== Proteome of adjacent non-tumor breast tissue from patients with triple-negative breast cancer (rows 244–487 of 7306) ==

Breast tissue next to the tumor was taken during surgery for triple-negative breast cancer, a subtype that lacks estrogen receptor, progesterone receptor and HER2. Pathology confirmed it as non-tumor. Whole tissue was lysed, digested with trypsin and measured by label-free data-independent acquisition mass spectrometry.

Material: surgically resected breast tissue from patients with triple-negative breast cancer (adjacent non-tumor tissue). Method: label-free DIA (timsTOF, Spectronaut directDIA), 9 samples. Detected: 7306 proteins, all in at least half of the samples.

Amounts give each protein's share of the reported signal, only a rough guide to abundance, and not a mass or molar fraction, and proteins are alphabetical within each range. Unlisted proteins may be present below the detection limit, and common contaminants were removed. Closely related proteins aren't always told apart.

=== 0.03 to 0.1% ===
id,protein_name
A0A140VK07,Testicular secretory protein Li 7
A0A2R8Y7X9,Globin domain-containing protein
A0A4P8J548,IgG4_IGHV3-7
A0A5C2FV19,IGL c612_light_IGKV3-11_IGKJ4
A0A5C2FZ94,IGL c2242_light_IGLV1-51_IGLJ3
A0A5C2G477,IGL c3982_light_IGLV1-51_IGLJ2
A0A5C2G611,IGH c396_heavy__IGHV3-11_IGHD3-22_IGHJ6
A0A5C2G8F6,IGH c214_heavy__IGHV1-18_IGHD3-16_IGHJ4
A0A5C2GAN6,IGH + IGL c142_heavy_IGHV3-48_IGHD4-11_IGHJ6
A0A5C2GC00,IGH + IGL c93_light_IGKV1-5_IGKJ1
A0A5C2GCU8,IGH + IGL c568_heavy_IGHV3-23_IGHD2-21_IGHJ3
A0A5C2GE99,IG c1196_heavy_IGHV3-23_IGHD6-19_IGHJ4
A0A5C2GFC3,IG c332_heavy_IGHV3-7_IGHD2-15_IGHJ1
A0A5C2GJU5,IG c1141_light_IGKV3-15_IGKJ1
A0A5C2GL29,IG c265_heavy_IGHV3-74_IGHD4-23_IGHJ4
A0A5C2GM54,IG c595_heavy_IGHV5-51_IGHD2-2_IGHJ4
A0A5C2GRQ1,IG c559_heavy_IGHV3-53_IGHD3-9_IGHJ2
A0A5C2GSJ3,IG c1460_heavy_IGHV1-69_IGHD1-26_IGHJ6
A0A7S5BXM9,IGH c51_heavy_IGHV3-30_IGHD2-2_IGHJ6
A0A7S5BZH0,IGH c1211_heavy_IGHV3-15_IGHD3-22_IGHJ4
A0A7S5BZS9,IGH c1341_heavy_IGHV3-7_IGHD2-21_IGHJ5
A0A7S5C1Q6,IGH c1474_heavy_IGHV3-48_IGHD6-13_IGHJ4
A0A7S5C3H2,IGH c3518_heavy_IGHV3-21_IGHD5-12_IGHJ4
A0A7S5EWB1,IGH c899_heavy_IGHV3-23_IGHD6-19_IGHJ6
A0A7T0PWX7,Immunglobulin heavy chain variable region
A0A7T0PYL3,Immunglobulin heavy chain variable region
ACAA2,Acetyl-CoA acyltransferase 2
ACAT1,"Acetyl-CoA acetyltransferase, mitochondrial"
ACOT1,Acyl-coenzyme A thioesterase 1
ADH5,Alcohol dehydrogenase class-3
AKR1A1,Aldo-keto reductase family 1 member A1
AKR1C1,Aldo-keto reductase family 1 member C1
ALDH7A1,Alpha-aminoadipic semialdehyde dehydrogenase
ANXA3,Annexin A3
APMAP,Adipocyte plasma membrane-associated protein
APOC1,Apolipoprotein C-I
APOC3,Apolipoprotein C-III
ARHGAP1,Rho GTPase-activating protein 1
ARHGDIA,Rho GDP-dissociation inhibitor 1
ARL6IP5,PRA1 family protein 3
ARPC3,Actin-related protein 2/3 complex subunit 3
ARPC4,Actin-related protein 2/3 complex subunit 4
ASPH,Aspartyl/asparaginyl beta-hydroxylase
ATP5F1D,"ATP synthase F(1) complex subunit delta, mitochondrial"
B2R582,"cDNA, FLJ92374, highly similar to Homo sapiens C-type lectin domain family 3, member B (CLEC3B), mRNA"
B3KVF5,"cDNA FLJ16494 fis, clone CTONG3004576, highly similar to Keratin, type I cytoskeletal 15"
B4DTB1,"cDNA FLJ52936, weakly similar to Tropomyosin alpha-4 chain"
BCAP31,B-cell receptor-associated protein 31
C1QB,Complement C1q subcomponent subunit B
C1QC,Complement C1q subcomponent subunit C
C4BPA,C4b-binding protein alpha chain
C9,Complement component C9
CANX,Calnexin
CAPZA2,F-actin-capping protein subunit alpha-2
CAPZB,F-actin-capping protein subunit beta
CAT,Catalase
CAV1,Caveolin-1
CAVIN3,Caveolae-associated protein 3
CBR1,Carbonyl reductase [NADPH] 1
CCT2,T-complex protein 1 subunit beta
CCT3,T-complex protein 1 subunit gamma
CDC42,Cell division control protein 42 homolog
CEP350,Centrosome-associated protein 350
CES1,Liver carboxylesterase 1
CLU,Clusterin
CMA1,Chymase
CNDP2,Cytosolic non-specific dipeptidase
CNN1,Calponin-1
COL15A1,Collagen alpha-1(XV) chain
COL18A1,Collagen alpha-1(XVIII) chain
COL3A1,Collagen alpha-1(III) chain
COL4A2,Collagen alpha-2(IV) chain
COL5A1,Collagen alpha-1(V) chain
COX2,Cytochrome c oxidase subunit 2
COX4I1,"Cytochrome c oxidase subunit 4 isoform 1, mitochondrial"
COX5A,"Cytochrome c oxidase subunit 5A, mitochondrial"
CPNE3,Copine-3
CS,"Citrate synthase, mitochondrial"
CYB5A,Cytochrome b5
DBI,Acyl-CoA-binding protein
DDAH2,Putative hydrolase DDAH2
DDOST,Dolichyl-diphosphooligosaccharide--protein glycosyltransferase 48 kDa subunit
DDT,D-dopachrome decarboxylase
DEFA1/DEFA3,Neutrophil defensin 1
DLST,"Dihydrolipoyllysine-residue succinyltransferase component of 2-oxoglutarate dehydrogenase complex, mitochondrial"
DSTN,Destrin
ECH1,"Delta(3,5)-Delta(2,4)-dienoyl-CoA isomerase, mitochondrial"
ECHS1,"Enoyl-CoA hydratase, mitochondrial"
EEF1G,Elongation factor 1-gamma
EEF2,Elongation factor 2
EIF4A1,Eukaryotic initiation factor 4A-I
EPHX1,Epoxide hydrolase 1
ESYT1,Extended synaptotagmin-1
ETFA,"Electron transfer flavoprotein subunit alpha, mitochondrial"
F2,Prothrombin
FASN,Fatty acid synthase
FBLN1,Fibulin-1
FKBP1A,Peptidyl-prolyl cis-trans isomerase FKBP1A
FLNB,Filamin-B
FMOD,Fibromodulin
G3V325,"Pentatricopeptide repeat-containing protein 1, mitochondrial"
GDI2,Rab GDP dissociation inhibitor beta
GLO1,Lactoylglutathione lyase
GLOD4,Glyoxalase domain-containing protein 4
GLUD1,"Glutamate dehydrogenase 1, mitochondrial"
GNAI2,Guanine nucleotide-binding protein G(i) subunit alpha-2
GNB2,Guanine nucleotide-binding protein G(I)/G(S)/G(T) subunit beta-2
GNG12,Guanine nucleotide-binding protein G(I)/G(S)/G(O) subunit gamma-12
GPX1,Glutathione peroxidase 1
GPX3,Glutathione peroxidase 3
GSTO1,Glutathione S-transferase omega-1
H1-0,Histone H1.0
H2AC21,Histone H2A type 2-B
H2AZ1/H2AZ2,Histone H2A.Z
H3-7,H3.7 histone (putative)
HADH,"Hydroxyacyl-coenzyme A dehydrogenase, mitochondrial"
HADHA,"Trifunctional enzyme subunit alpha, mitochondrial"
HADHB,"Trifunctional enzyme subunit beta, mitochondrial"
HNRNPA3,Heterogeneous nuclear ribonucleoprotein A3
HNRNPD,Heterogeneous nuclear ribonucleoprotein D
HNRNPH1,Heterogeneous nuclear ribonucleoprotein H
HNRNPR,Heterogeneous nuclear ribonucleoprotein R
HP1BP3,Heterochromatin protein 1-binding protein 3
HSP90AA1,Heat shock protein HSP 90-alpha
HSPA9,"Stress-70 protein, mitochondrial"
IDH1,Isocitrate dehydrogenase [NADP] cytoplasmic
ILK,Scaffold protein ILK
IQGAP1,Ras GTPase-activating-like protein IQGAP1
K7ELL7,Glucosidase 2 subunit beta
KCTD12,BTB/POZ domain-containing protein KCTD12
KPNB1,Importin subunit beta-1
KRT19,"Keratin, type I cytoskeletal 19"
LAMB1,Laminin subunit beta-1
LAMP1,Lysosome-associated membrane glycoprotein 1
LAP3,Cytosol aminopeptidase
LCP1,Plastin-2
LMNB2,Lamin-B2
LRG1,Leucine-rich alpha-2-glycoprotein
LY75,Lymphocyte antigen 75
MACROH2A1,Core histone macro-H2A.1
MACROH2A2,Core histone macro-H2A.2
MSN,Moesin
MYO1C,Unconventional myosin-Ic
NCL,Nucleolin
NDUFS3,"NADH dehydrogenase [ubiquinone] iron-sulfur protein 3, mitochondrial"
NID2,Nidogen-2
NME1-NME2,Nucleoside diphosphate kinase
NPM1,Nucleophosmin
OLFML3,Olfactomedin-like protein 3
PCBP1,Poly(rC)-binding protein 1
PCBP2,Poly(rC)-binding protein 2
PCOLCE,Procollagen C-endopeptidase enhancer 1
PCYOX1,Prenylcysteine oxidase 1
PDIA4,Protein disulfide-isomerase A4
PGAM1,Phosphoglycerate mutase 1
PGD,"6-phosphogluconate dehydrogenase, decarboxylating"
PGLS,6-phosphogluconolactonase
PGM1,Phosphoglucomutase-1
PHB1,Prohibitin 1
PHB2,Prohibitin-2
PHGDH,D-3-phosphoglycerate dehydrogenase
PIGR,Polymeric immunoglobulin receptor
PLEC,Plectin
PLIN4,Perilipin-4
PON1,Serum paraoxonase/arylesterase 1
PPA1,Inorganic pyrophosphatase
PRXL2A,Peroxiredoxin-like 2A
PSAP,Prosaposin
PSMB2,Proteasome subunit beta type-2
PYGB,"Glycogen phosphorylase, brain form"
Q53FI7,Four and a half LIM domains protein 1
Q6NZY1,Epididymis secretory sperm binding protein
Q86TT1,Full-length cDNA clone CS0DD006YL02 of Neuroblastoma of Homo sapiens (human)
RAB11B,Ras-related protein Rab-11B
RAB5C,Ras-related protein Rab-5C
RAB7A,Ras-related protein Rab-7a
RAC1,Ras-related C3 botulinum toxin substrate 1
RACK1,Small ribosomal subunit protein RACK1
RAD23B,UV excision repair protein RAD23 homolog B
RBMX,"RNA-binding motif protein, X chromosome"
RHOA,Transforming protein RhoA
RPL12,Large ribosomal subunit protein uL11
RPL14,Large ribosomal subunit protein eL14
RPL18,Large ribosomal subunit protein eL18
RPL30,Large ribosomal subunit protein eL30
RPL4,Large ribosomal subunit protein uL4
RPL6,Large ribosomal subunit protein eL6
RPLP0,Large ribosomal subunit protein uL10
RPLP1,Large ribosomal subunit protein P1
RPN1,Dolichyl-diphosphooligosaccharide--protein glycosyltransferase subunit 1
RPN2,Dolichyl-diphosphooligosaccharide--protein glycosyltransferase subunit 2
RPS16,Small ribosomal subunit protein uS9
RPS18,Small ribosomal subunit protein uS13
RPS28,Small ribosomal subunit protein eS28
RPS3,Small ribosomal subunit protein uS3
RPS4X,"Small ribosomal subunit protein eS4, X isoform"
RRAS,Ras-related protein R-Ras
RSU1,Ras suppressor protein 1
RTN3,Reticulon-3
SAR1A,Small COPII coat GTPase SAR1A
SEPTIN2,Septin-2
SERPINA1,Serpin family A member 1
SERPINA6,Corticosteroid-binding globulin
SERPIND1,Heparin cofactor 2
SERPINF1,Pigment epithelium-derived factor
SERPINH1,Serpin H1
SH3BGRL,Adapter SH3BGRL
SLC25A3,Solute carrier family 25 member 3
SLC25A5,ADP/ATP translocase 2
SLC2A1,"Solute carrier family 2, facilitated glucose transporter member 1"
SNRPD3,Small nuclear ribonucleoprotein Sm D3
SNRPE,Small nuclear ribonucleoprotein E
SOD1,Superoxide dismutase [Cu-Zn]
ST13,Hsc70-interacting protein
STIP1,Stress-induced-phosphoprotein 1
STOM,Stomatin
TALDO1,Transaldolase
THY1,Thy-1 membrane glycoprotein
TLN2,Talin-2
TMEM109,Voltage-gated monoatomic cation channel TMEM109
UBA1,Ubiquitin-like modifier-activating enzyme 1
UBR4,E3 ubiquitin-protein ligase UBR4
UFM1,Ubiquitin-fold modifier 1
UGP2,UTP--glucose-1-phosphate uridylyltransferase
UQCRC1,"Cytochrome b-c1 complex subunit 1, mitochondrial"
VCAN,Versican core protein
VDAC2,Non-selective voltage-gated ion channel VDAC2
WDR1,WD repeat-containing protein 1
XRCC6,X-ray repair cross-complementing protein 6
YWHAB,14-3-3 protein beta/alpha

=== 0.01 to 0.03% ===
gene,protein_name
A0A5C2GQE4,IG c100_light_IGKV1D-33_IGKJ2
BCAM,Basal cell adhesion molecule
CCT8,T-complex protein 1 subunit theta
CMPK1,UMP-CMP kinase
DYNC1H1,Cytoplasmic dynein 1 heavy chain 1
GOT2,"Aspartate aminotransferase, mitochondrial"
HSD17B10,3-hydroxyacyl-CoA dehydrogenase type-2
LAMP2,Lysosome-associated membrane glycoprotein 2
PPP2R1A,Serine/threonine-protein phosphatase 2A 65 kDa regulatory subunit A alpha isoform
RPS9,Small ribosomal subunit protein uS4
S100A8,Protein S100-A8
SPTB,"Spectrin beta chain, erythrocytic"
SRI,Sorcin
UBE2N,Ubiquitin-conjugating enzyme E2 N